== Homo sapiens ADGRG7 (Adhesion G-protein coupled receptor G7) [Q96K78] ==

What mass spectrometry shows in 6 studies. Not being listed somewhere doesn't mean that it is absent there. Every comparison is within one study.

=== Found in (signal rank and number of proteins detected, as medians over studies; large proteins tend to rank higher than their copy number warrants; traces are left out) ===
* jejunal mucosa [no. 2500 of 6400 (1 study)]
* intestinal organoid monolayers (Homo sapiens with microbial community) [no. 2800 of 6300 (1 study)]
* jejunal enterocytes [no. 3200 of 6200 (1 study)]
* patient-derived tumoroids [no. 4500 of 6600 (1 study)]
* Ewing sarcoma cells [no. 4900 of 7300 (1 study)]

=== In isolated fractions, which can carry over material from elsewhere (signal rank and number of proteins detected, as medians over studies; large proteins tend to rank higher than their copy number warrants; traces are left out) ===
* amniotic fluid, extracellular vesicles [no. 570 of 4100 (2 studies, 380 to 760)]

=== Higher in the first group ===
* human jejunal enteroids derived from adult stem cells | basal-out suspension culture vs Matrigel culture, both in differentiation medium for 6 days | 28-fold (n=4)
* human jejunal enteroids derived from adult stem cells | apical-out suspension culture vs Matrigel culture, both in differentiation medium for 6 days | 130-fold (n=4)

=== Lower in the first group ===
* extracellular vesicles isolated from human amniotic fluid | term vs second trimester gestation | quantified only in Second trimester (n=6)